== Phosducin, putative (Tb927.2.4850) in Trypanosoma brucei [Tb927.2.4850:mRNA-p1] ==

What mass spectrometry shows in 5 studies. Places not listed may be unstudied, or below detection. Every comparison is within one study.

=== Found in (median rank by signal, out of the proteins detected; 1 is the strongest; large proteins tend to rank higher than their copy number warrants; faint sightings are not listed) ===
cultured cells [#1200 of 3700 (4 studies, 870 to 1500)]
bloodstream form [#1200 of 3900 (1 study)]

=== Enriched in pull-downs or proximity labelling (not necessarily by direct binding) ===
CARP3-BirA* proximity labelling vs control [streptavidin pull-downs from Trypanosoma brucei bloodstream forms]: quantified only in CARP3-BirA* (n=3)